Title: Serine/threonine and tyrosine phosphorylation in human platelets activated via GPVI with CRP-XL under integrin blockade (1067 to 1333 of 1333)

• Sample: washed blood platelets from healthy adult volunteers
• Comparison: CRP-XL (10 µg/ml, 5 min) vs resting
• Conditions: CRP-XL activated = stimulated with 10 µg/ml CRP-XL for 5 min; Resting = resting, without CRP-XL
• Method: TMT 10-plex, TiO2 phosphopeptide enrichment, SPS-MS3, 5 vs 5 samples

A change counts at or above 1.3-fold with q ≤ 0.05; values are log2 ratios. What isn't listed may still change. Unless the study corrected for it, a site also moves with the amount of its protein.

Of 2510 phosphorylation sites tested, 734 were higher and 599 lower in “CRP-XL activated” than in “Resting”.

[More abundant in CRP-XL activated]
Symbol	Site	Accession	Protein name	Log2 fold change	Replicates agreeing
SH3PXD2A	S795	Q5TCZ1	SH3 and PX domain-containing protein 2A	+0.8	5/5
PPP1R3E	S16	Q9H7J1	Protein phosphatase 1 regulatory subunit 3E	+0.8	5/5
DEF6	S590	Q9H4E7	Differentially expressed in FDCP 6 homolog	+0.8	5/5
ARHGAP32	S613	A7KAX9	Rho GTPase-activating protein 32	+0.8	5/5
MICAL3	S1516	Q7RTP6	[F-actin]-monooxygenase MICAL3	+0.8	5/5
TLN1	S1637	Q9Y490	Talin-1	+0.8	5/5
DOCK10	T196	Q96BY6	Dedicator of cytokinesis protein 10	+0.8	4/5
RIPOR2	S573	Q9Y4F9	Rho family-interacting cell polarization regulator 2	+0.8	5/5
SCARF1	S589	Q14162	Scavenger receptor class F member 1	+0.8	5/5
NUFIP2	S652	Q7Z417	FMR1-interacting protein NUFIP2	+0.8	5/5
MAP4K5	S399	Q9Y4K4	Mitogen-activated protein kinase kinase kinase kinase 5	+0.8	5/5
CLDN5	T207	O00501	Claudin-5	+0.8	5/5
ZC3HAV1	S313	Q7Z2W4	Zinc finger CCCH-type antiviral protein 1	+0.8	5/5
SLAIN2	T313	Q9P270	SLAIN motif-containing protein 2	+0.7	5/5
ASAP1	S816	Q9ULH1	Arf-GAP with SH3 domain, ANK repeat and PH domain-containing protein 1	+0.7	5/5
OSBPL11	S170	Q9BXB4	Oxysterol-binding protein-related protein 11	+0.7	5/5
NIBAN1	S602	Q9BZQ8	Protein Niban 1	+0.7	5/5
SERBP1	S330	Q8NC51	SERPINE1 mRNA-binding protein 1	+0.7	4/4
CLIP2	S54	Q9UDT6	CAP-Gly domain-containing linker protein 2	+0.7	5/5
ENSA	S109	O43768	Alpha-endosulfine	+0.7	4/5
CEP170	S881	Q5SW79	Centrosomal protein of 170 kDa	+0.7	5/5
HSPB1	S82	P04792	Heat shock protein beta-1	+0.7	5/5
PLEKHG3	S1079	A1L390	Pleckstrin homology domain-containing family G member 3	+0.7	5/5
BCL10	S141	O95999	B-cell lymphoma/leukemia 10	+0.7	5/5
CAVIN2	S398	O95810	Caveolae-associated protein 2	+0.7	5/5
PABIR2	S115	Q7Z309	PABIR family member 2	+0.7	5/5
VASP	T335	P50552	Vasodilator-stimulated phosphoprotein	+0.7	5/5
ZFPM1	S935	Q8IX07	Zinc finger protein ZFPM1	+0.7	5/5
UBXN1	S199	Q04323	UBX domain-containing protein 1	+0.7	5/5
WASHC2C	S544	Q9Y4E1	WASH complex subunit 2C	+0.7	5/5
N4BP1	S300	O75113	NEDD4-binding protein 1	+0.7	5/5
PIK3R2	S262	O00459	Phosphatidylinositol 3-kinase regulatory subunit beta	+0.7	5/5
SHC1	Y427	P29353	SHC-transforming protein 1	+0.7	5/5
TC2N	S102	Q8N9U0	Tandem C2 domains nuclear protein	+0.7	5/5
BIN2	S440	Q9UBW5	Bridging integrator 2	+0.7	5/5
ARHGAP25	S379	P42331	Rho GTPase-activating protein 25	+0.7	5/5
SNCA	Y39	P37840	Alpha-synuclein	+0.7	5/5
TACC1	S131	O75410	Transforming acidic coiled-coil-containing protein 1	+0.7	5/5
STRN	S376	O43815	Striatin	+0.7	5/5
TNIK	S766	Q9UKE5	TRAF2 and NCK-interacting protein kinase	+0.7	5/5
IRS2	T1202	Q9Y4H2	Insulin receptor substrate 2	+0.7	5/5
GORASP2	S432	Q9H8Y8	Golgi reassembly-stacking protein 2	+0.7	5/5
SMTN	S761	P53814	Smoothelin	+0.7	5/5
ITGB3	T779	P05106	Integrin beta-3	+0.7	5/5
HUWE1	S2595	Q7Z6Z7	E3 ubiquitin-protein ligase HUWE1	+0.7	5/5
NCOA7	S89	Q8NI08	Nuclear receptor coactivator 7	+0.7	5/5
SH3PXD2A	S1038	Q5TCZ1	SH3 and PX domain-containing protein 2A	+0.7	5/5
GMIP	T457	Q9P107	GEM-interacting protein	+0.7	5/5
RAB34	S241	Q9BZG1	Ras-related protein Rab-34	+0.7	5/5
LIMA1	S362	Q9UHB6	LIM domain and actin-binding protein 1	+0.7	5/5
KSR1	S197	Q8IVT5	Kinase suppressor of Ras 1	+0.7	4/5
HSPB1	S176	P04792	Heat shock protein beta-1	+0.7	5/5
DMTN	S11	Q08495	Dematin	+0.7	5/5
MBP	Y148	P02686	Myelin basic protein	+0.7	5/5
ABLIM3	S277	O94929	Actin-binding LIM protein 3	+0.7	5/5
ARHGEF7	S176	Q14155	Rho guanine nucleotide exchange factor 7	+0.7	5/5
STRN	S222	O43815	Striatin	+0.7	5/5
UBA5	S45	Q9GZZ9	Ubiquitin-like modifier-activating enzyme 5	+0.7	5/5
DENND4C	S1060	Q5VZ89	DENN domain-containing protein 4C	+0.7	5/5
FERMT3	S390	Q86UX7	Fermitin family homolog 3	+0.7	5/5
LGALSL	S25	Q3ZCW2	Galectin-related protein	+0.7	5/5
WNK1	S167	Q9H4A3	Serine/threonine-protein kinase WNK1	+0.7	5/5
LRCH4	S313	O75427	Leucine-rich repeat and calponin homology domain-containing protein 4	+0.6	5/5
FBXO4	S48	Q9UKT5	F-box only protein 4	+0.6	5/5
ARHGAP1	S51	Q07960	Rho GTPase-activating protein 1	+0.6	5/5
PPID	S198	Q08752	Peptidyl-prolyl cis-trans isomerase D	+0.6	5/5
WASHC2C	S1030	Q9Y4E1	WASH complex subunit 2C	+0.6	5/5
SOS1	S1178	Q07889	Son of sevenless homolog 1	+0.6	5/5
SCAMP3	Y83	O14828	Secretory carrier-associated membrane protein 3	+0.6	5/5
FADD	S194	Q13158	FAS-associated death domain protein	+0.6	5/5
SIGIRR	S383	Q6IA17	Single Ig IL-1-related receptor	+0.6	5/5
RALGAPA1	T754	Q6GYQ0	Ral GTPase-activating protein subunit alpha-1	+0.6	5/5
SHARPIN	S165	Q9H0F6	Sharpin	+0.6	5/5
DOCK2	S1706	Q92608	Dedicator of cytokinesis protein 2	+0.6	5/5
KIDINS220	S1681	Q9ULH0	Kinase D-interacting substrate of 220 kDa	+0.6	5/5
MPP1	T403	Q00013	55 kDa erythrocyte membrane protein	+0.6	5/5
STON2	S358	Q8WXE9	Stonin-2	+0.6	5/5
TNIK	S560	Q9UKE5	TRAF2 and NCK-interacting protein kinase	+0.6	4/5
BIN2	S272	Q9UBW5	Bridging integrator 2	+0.6	5/5
ABCC4	T646	O15439	ATP-binding cassette sub-family C member 4	+0.6	5/5
PACS2	S366	Q86VP3	Phosphofurin acidic cluster sorting protein 2	+0.6	5/5
CTR9	S1097	Q6PD62	RNA polymerase-associated protein CTR9 homolog	+0.6	5/5
CAVIN2	S89	O95810	Caveolae-associated protein 2	+0.6	5/5
MAP4K2	S367	Q12851	Mitogen-activated protein kinase kinase kinase kinase 2	+0.6	5/5
SPTBN1	S2041	Q01082	Spectrin beta chain, non-erythrocytic 1	+0.6	5/5
SLC2A3	S485	P11169	Solute carrier family 2, facilitated glucose transporter member 3	+0.6	5/5
CAP1	S275	Q01518	Adenylyl cyclase-associated protein 1	+0.6	5/5
TOM1	S461	O60784	Target of Myb1 membrane trafficking protein	+0.6	5/5
GCSAML	Y110	Q5JQS6	Germinal center-associated signaling and motility-like protein	+0.6	5/5
RASA3	S274	Q14644	Ras GTPase-activating protein 3	+0.6	4/5
GORASP2	T433	Q9H8Y8	Golgi reassembly-stacking protein 2	+0.6	5/5
CASS4	S392	Q9NQ75	Cas scaffolding protein family member 4	+0.6	5/5
MBP	S40	P02686	Myelin basic protein	+0.6	5/5
SNTB1	S87	Q13884	Beta-1-syntrophin	+0.6	5/5
TGFB1I1	S137	O43294	Transforming growth factor beta-1-induced transcript 1 protein	+0.6	5/5
PRKAR1A	S101	P10644	cAMP-dependent protein kinase type I-alpha regulatory subunit	+0.6	5/5
FERMT3	S328	Q86UX7	Fermitin family homolog 3	+0.6	5/5
CCM2	S393	Q9BSQ5	Cerebral cavernous malformations 2 protein	+0.6	5/5
WBP1L	S173	Q9NX94	WW domain binding protein 1-like	+0.6	5/5
VIPAS39	S35	Q9H9C1	Spermatogenesis-defective protein 39 homolog	+0.6	5/5
CASS4	S249	Q9NQ75	Cas scaffolding protein family member 4	+0.6	5/5
TWF1	T148	Q12792	Twinfilin-1	+0.6	5/5
SLA2	S10	Q9H6Q3	Src-like-adapter 2	+0.6	4/5
DOCK2	S1685	Q92608	Dedicator of cytokinesis protein 2	+0.6	5/5
BAD	S74	Q92934	Bcl2-associated agonist of cell death	+0.6	5/5
SNX29	S268	Q8TEQ0	Sorting nexin-29	+0.6	5/5
TOP2B	T1575	Q02880	DNA topoisomerase 2-beta	+0.6	4/5
DAAM1	S1030	Q9Y4D1	Disheveled-associated activator of morphogenesis 1	+0.6	5/5
ARHGAP1	S50	Q07960	Rho GTPase-activating protein 1	+0.6	5/5
SPAG9	S728	O60271	C-Jun-amino-terminal kinase-interacting protein 4	+0.6	5/5
DOCK11	S1237	Q5JSL3	Dedicator of cytokinesis protein 11	+0.6	5/5
TEC	Y513	P42680	Tyrosine-protein kinase Tec	+0.6	5/5
KALRN	S1750	O60229	Kalirin	+0.6	5/5
DCTN2	S83	Q13561	Dynactin subunit 2	+0.6	5/5
STRN4	S206	Q9NRL3	Striatin-4	+0.6	5/5
AKAP13	S2709	Q12802	A-kinase anchor protein 13	+0.5	5/5
SYTL4	S217	Q96C24	Synaptotagmin-like protein 4	+0.5	5/5
EIF5B	S107	O60841	Eukaryotic translation initiation factor 5B	+0.5	5/5
MPRIP	S619	Q6WCQ1	Myosin phosphatase Rho-interacting protein	+0.5	5/5
MYO9B	S1331	Q13459	Unconventional myosin-IXb	+0.5	5/5
DLGAP4	S968	Q9Y2H0	Disks large-associated protein 4	+0.5	5/5
ZYX	S281	Q15942	Zyxin	+0.5	5/5
TMEM9	S137	Q9P0T7	Proton-transporting V-type ATPase complex assembly regulator TMEM9	+0.5	5/5
F2R	S399	P25116	Proteinase-activated receptor 1	+0.5	5/5
PALM2AKAP2	S155	Q9Y2D5	PALM2-AKAP2 fusion protein	+0.5	5/5
CAST	S440	P20810	Calpastatin	+0.5	5/5
EPS15L1	S229	Q9UBC2	Epidermal growth factor receptor substrate 15-like 1	+0.5	5/5
MPP1	S110	Q00013	55 kDa erythrocyte membrane protein	+0.5	5/5
ERBIN	S1015	Q96RT1	Erbin	+0.5	5/5
RAB11A	S190	P62491	Ras-related protein Rab-11A	+0.5	5/5
FYB1	S734	O15117	FYN-binding protein 1	+0.5	5/5
VAMP2	S80	P63027	Vesicle-associated membrane protein 2	+0.5	5/5
IRS2	S1100	Q9Y4H2	Insulin receptor substrate 2	+0.5	5/5
RGS14	S288	O43566	Regulator of G-protein signaling 14	+0.5	5/5
BABAM1	S66	Q9NWV8	BRISC and BRCA1-A complex member 1	+0.5	5/5
BIN2	T454	Q9UBW5	Bridging integrator 2	+0.5	5/5
ARFGAP1	S360	Q8N6T3	ADP-ribosylation factor GTPase-activating protein 1	+0.5	5/5
S100A9	T113	P06702	Protein S100-A9	+0.5	5/5
TOM1L2	S479	Q6ZVM7	TOM1-like protein 2	+0.5	5/5
SUMO2	S28	P61956	Small ubiquitin-related modifier 2	+0.5	5/5
LIMD1	S421	Q9UGP4	LIM domain-containing protein 1	+0.5	5/5
CDK17	S180	Q00537	Cyclin-dependent kinase 17	+0.5	5/5
JCAD	S1304	Q9P266	Junctional cadherin 5-associated protein	+0.5	5/5
PCNP	T139	Q8WW12	PEST proteolytic signal-containing nuclear protein	+0.5	5/5
DENND4A	S994	Q7Z401	C-myc promoter-binding protein	+0.5	4/5
VPS37C	S29	A5D8V6	Vacuolar protein sorting-associated protein 37C	+0.5	5/5
DOCK7	S1432	Q96N67	Dedicator of cytokinesis protein 7	+0.5	5/5
ERC1	T1046	Q8IUD2	ELKS/Rab6-interacting/CAST family member 1	+0.5	5/5
CLCN7	S61	P51798	H(+)/Cl(-) exchange transporter 7	+0.5	5/5
ARHGAP6	S931	O43182	Rho GTPase-activating protein 6	+0.5	5/5
PARP9	S849	Q8IXQ6	Protein mono-ADP-ribosyltransferase PARP9	+0.5	5/5
FYB1	S46	O15117	FYN-binding protein 1	+0.5	5/5
UBAP2L	S453	Q14157	Ubiquitin-associated protein 2-like	+0.5	5/5
MAP3K7	S389	O43318	Mitogen-activated protein kinase kinase kinase 7	+0.5	4/5
DYNC1LI1	S516	Q9Y6G9	Cytoplasmic dynein 1 light intermediate chain 1	+0.5	5/5
EPS15	S485	P42566	Epidermal growth factor receptor substrate 15	+0.5	5/5
FERMT3	S345	Q86UX7	Fermitin family homolog 3	+0.4	5/5
ZZEF1	T1529	O43149	Zinc finger ZZ-type and EF-hand domain-containing protein 1	+0.4	5/5
LAMTOR1	S42	Q6IAA8	Ragulator complex protein LAMTOR1	+0.4	5/5
LRCH4	S513	O75427	Leucine-rich repeat and calponin homology domain-containing protein 4	+0.4	5/5
PRKAB2	S108	O43741	5'-AMP-activated protein kinase subunit beta-2	+0.4	4/5
EML3	S887	Q32P44	Echinoderm microtubule-associated protein-like 3	+0.4	4/5
BIN2	S375	Q9UBW5	Bridging integrator 2	+0.4	5/5
JCAD	S1194	Q9P266	Junctional cadherin 5-associated protein	+0.4	5/5
MACF1	S3298	Q9UPN3	Microtubule-actin cross-linking factor 1, isoforms 1/2/3/4/5	+0.4	5/5
TEX2	S196	Q8IWB9	Testis-expressed protein 2	+0.4	5/5
AKAP13	S1876	Q12802	A-kinase anchor protein 13	+0.4	5/5
LIMA1	S225	Q9UHB6	LIM domain and actin-binding protein 1	+0.4	5/5
MADD	T1061	Q8WXG6	MAP kinase-activating death domain protein	+0.4	5/5
RGCC	S97	Q9H4X1	Regulator of cell cycle RGCC	+0.4	4/5
CDK17	S173	Q00537	Cyclin-dependent kinase 17	+0.4	4/5
C2CD5	S643	Q86YS7	C2 domain-containing protein 5	+0.4	5/5
GMIP	S919	Q9P107	GEM-interacting protein	+0.4	5/5
STIM1	S660	Q13586	Stromal interaction molecule 1	+0.4	5/5
SAV1	S136	Q9H4B6	Protein salvador homolog 1	+0.4	5/5
ITGB1BP1	S41	O14713	Integrin beta-1-binding protein 1	+0.4	5/5
OXR1	S204	Q8N573	Oxidation resistance protein 1	+0.4	5/5
ARFGEF1	S397	Q9Y6D6	Brefeldin A-inhibited guanine nucleotide-exchange protein 1	+0.4	5/5
VPS13C	S3516	Q709C8	Intermembrane lipid transfer protein VPS13C	+0.4	4/5
SNX3	Y71	O60493	Sorting nexin-3	+0.4	5/5
SNX17	S409	Q15036	Sorting nexin-17	+0.4	4/5
FAM114A2	S145	Q9NRY5	Protein FAM114A2	+0.4	4/5
DMTN	S21	Q08495	Dematin	+0.4	5/5
ITGB3	T788	P05106	Integrin beta-3	+0.4	5/5
RELCH	S180	Q9P260	RAB11-binding protein RELCH	+0.4	5/5
PIEZO1	S1391	Q92508	Piezo-type mechanosensitive ion channel component 1	+0.4	5/5
GIGYF1	S638	O75420	GRB10-interacting GYF protein 1	+0.4	5/5
PIKFYVE	T477	Q9Y2I7	1-phosphatidylinositol 3-phosphate 5-kinase	+0.4	5/5
ATXN2L	S594	Q8WWM7	Ataxin-2-like protein	+0.4	5/5
TRIP10	S495	Q15642	Cdc42-interacting protein 4	+0.4	5/5
PTK2B	S375	Q14289	Protein-tyrosine kinase 2-beta	+0.4	5/5
RTN3	S246	O95197	Reticulon-3	+0.4	5/5
ARHGEF2	S956	Q92974	Rho guanine nucleotide exchange factor 2	+0.4	5/5
MICAL3	T1454	Q7RTP6	[F-actin]-monooxygenase MICAL3	+0.4	5/5
INF2	S589	Q27J81	Inverted formin-2	+0.4	5/5
SVIL	Y966	O95425	Supervillin	+0.4	5/5
AKAP13	S2498	Q12802	A-kinase anchor protein 13	+0.4	5/5
PRKAR1A	T73	P10644	cAMP-dependent protein kinase type I-alpha regulatory subunit	+0.4	5/5
PPP6R1	S759	Q9UPN7	Serine/threonine-protein phosphatase 6 regulatory subunit 1	+0.4	5/5
TAGLN2	S163	P37802	Transgelin-2	+0.4	5/5
TBC1D10B	S799	Q4KMP7	TBC1 domain family member 10B	+0.4	5/5

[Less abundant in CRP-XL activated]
Gene	Site	Accession	Protein	Log2 fold change	Replicates agreeing
YTHDC2	S1089	Q9H6S0	3'-5' RNA helicase YTHDC2	-0.4	5/5
TPM1	S87	P09493	Tropomyosin alpha-1 chain	-0.4	5/5
RILPL2	S107	Q969X0	RILP-like protein 2	-0.4	5/5
ERBIN	S440	Q96RT1	Erbin	-0.4	5/5
F5	S1150	P12259	Coagulation factor V	-0.4	5/5
HUWE1	S3753	Q7Z6Z7	E3 ubiquitin-protein ligase HUWE1	-0.4	5/5
MPIG6B	S226	O95866	Megakaryocyte and platelet inhibitory receptor G6b	-0.4	5/5
MAPK8IP3	S365	Q9UPT6	C-Jun-amino-terminal kinase-interacting protein 3	-0.4	5/5
SLA	S190	Q13239	Src-like-adapter	-0.4	5/5
FRY	S1940	Q5TBA9	Protein furry homolog	-0.4	5/5
BLTP1	S3835	Q2LD37	Bridge-like lipid transfer protein family member 1	-0.4	5/5
ATP8A1	S25	Q9Y2Q0	Phospholipid-transporting ATPase IA	-0.4	5/5
MCCC1	S724	Q96RQ3	Methylcrotonoyl-CoA carboxylase subunit alpha, mitochondrial	-0.4	5/5
NECTIN2	T410	Q92692	Nectin-2	-0.4	5/5
ANKLE2	S662	Q86XL3	Ankyrin repeat and LEM domain-containing protein 2	-0.4	5/5
PSMA3	S250	P25788	Proteasome subunit alpha type-3	-0.4	5/5
SH3BP1	S262	Q9Y3L3	SH3 domain-binding protein 1	-0.4	5/5
HSPD1	S70	P10809	60 kDa heat shock protein, mitochondrial	-0.4	5/5
DOCK11	S295	Q5JSL3	Dedicator of cytokinesis protein 11	-0.4	5/5
SCFD1	S303	Q8WVM8	Sec1 family domain-containing protein 1	-0.4	5/5
ARHGAP15	T213	Q53QZ3	Rho GTPase-activating protein 15	-0.4	4/5
IRAG2	S140	Q12912	Inositol 1,4,5-triphosphate receptor associated 2	-0.4	5/5
CTNNA1	S641	P35221	Catenin alpha-1	-0.4	5/5
TRIM3	S7	O75382	Tripartite motif-containing protein 3	-0.4	5/5
PCSK9	S688	Q8NBP7	Proprotein convertase subtilisin/kexin type 9	-0.4	5/5
ASAP2	S701	O43150	Arf-GAP with SH3 domain, ANK repeat and PH domain-containing protein 2	-0.4	5/5
NCKIPSD	T181	Q9NZQ3	NCK-interacting protein with SH3 domain	-0.4	5/5
ARHGAP6	S637	O43182	Rho GTPase-activating protein 6	-0.4	5/5
PRKACB	S339	P22694	cAMP-dependent protein kinase catalytic subunit beta	-0.4	5/5
DBNL	T26	Q9UJU6	Drebrin-like protein	-0.4	5/5
TRAFD1	T414	O14545	TRAF-type zinc finger domain-containing protein 1	-0.4	5/5
NUMB	S634	P49757	Protein numb homolog	-0.4	5/5
ARHGAP32	T949	A7KAX9	Rho GTPase-activating protein 32	-0.4	5/5
NHERF1	S290	O14745	Na(+)/H(+) exchange regulatory cofactor NHE-RF1	-0.4	5/5
RETREG2	T329	Q8NC44	Reticulophagy regulator 2	-0.4	4/5
SLK	S655	Q9H2G2	STE20-like serine/threonine-protein kinase	-0.4	5/5
SELENOP	S266	P49908	Selenoprotein P	-0.4	5/5
AHSG	S330	P02765	Alpha-2-HS-glycoprotein	-0.4	5/5
EIF4A1	S78	P60842	Eukaryotic initiation factor 4A-I	-0.4	5/5
PRKACB	Y331	P22694	cAMP-dependent protein kinase catalytic subunit beta	-0.4	5/5
TACC3	S317	Q9Y6A5	Transforming acidic coiled-coil-containing protein 3	-0.4	5/5
EPS15	S796	P42566	Epidermal growth factor receptor substrate 15	-0.4	5/5
EEF1D	S133	P29692	Elongation factor 1-delta	-0.4	5/5
MAP1A	S2106	P78559	Microtubule-associated protein 1A	-0.4	5/5
ADAM9	S758	Q13443	Disintegrin and metalloproteinase domain-containing protein 9	-0.4	5/5
TLN1	S52	Q9Y490	Talin-1	-0.4	5/5
TRPV2	S751	Q9Y5S1	Transient receptor potential cation channel subfamily V member 2	-0.4	5/5
MYO18A	S1970	Q92614	Unconventional myosin-XVIIIa	-0.4	5/5
ARRB1	S412	P49407	Beta-arrestin-1	-0.4	5/5
GP1BB	T193	P13224	Platelet glycoprotein Ib beta chain	-0.4	5/5
RABL6	S470	Q3YEC7	Rab-like protein 6	-0.4	5/5
FAM177A1	S70	Q8N128	Protein FAM177A1	-0.4	4/5
RETREG2	S385	Q8NC44	Reticulophagy regulator 2	-0.4	5/5
CCNY	S324	Q8ND76	Cyclin-Y	-0.4	5/5
VPS4B	S102	O75351	Vacuolar protein sorting-associated protein 4B	-0.4	5/5
ATG4B	S383	Q9Y4P1	Cysteine protease ATG4B	-0.4	5/5
SNX29	T641	Q8TEQ0	Sorting nexin-29	-0.4	5/5
RETREG2	T279	Q8NC44	Reticulophagy regulator 2	-0.4	5/5
CARMIL1	S1360	Q5VZK9	F-actin-uncapping protein LRRC16A	-0.4	5/5
TCP1	S551	P17987	T-complex protein 1 subunit alpha	-0.4	5/5
SLC12A6	T31	Q9UHW9	Solute carrier family 12 member 6	-0.4	5/5
MACF1	S280	Q9UPN3	Microtubule-actin cross-linking factor 1, isoforms 1/2/3/4/5	-0.4	5/5
DENND4C	S1125	Q5VZ89	DENN domain-containing protein 4C	-0.4	4/5
CD274	S283	Q9NZQ7	Programmed cell death 1 ligand 1	-0.4	5/5
MAP4	S1073	P27816	Microtubule-associated protein 4	-0.4	5/5
TMEM245	S15	Q9H330	Transmembrane protein 245	-0.4	5/5